**Glycine max LOC100499869 Phytocyanin domain-containing protein**

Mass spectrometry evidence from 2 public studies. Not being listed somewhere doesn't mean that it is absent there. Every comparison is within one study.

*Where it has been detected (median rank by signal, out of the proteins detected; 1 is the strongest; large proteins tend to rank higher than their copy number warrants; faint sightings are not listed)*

root [no. 740 of 5500 (1 study)]
radicle [no. 1200 of 3100 (1 study)]

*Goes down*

50 mM CaCl2 vs water, in radicles of germinating soybean seeds: 3x (n=3)